# PP_0423 BPL/LPL catalytic domain-containing protein in Pseudomonas putida

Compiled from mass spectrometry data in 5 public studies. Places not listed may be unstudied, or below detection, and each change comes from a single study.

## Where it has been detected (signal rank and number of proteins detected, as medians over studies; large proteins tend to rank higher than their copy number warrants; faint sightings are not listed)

- cultured cells: #1600 of 2600 (3 studies, 1100 to 2600)

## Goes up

- Pseudomonas putida KT2440 cells in early exponential growth; 0.2 mM NaF vs no NaF in crcB deletion: 1.8x (n=3)

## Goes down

- Pseudomonas putida KT2440 engineered strain 2595; 48 h vs 8 h in deepwell plates: quantified only in deepwell 8 h (n=3)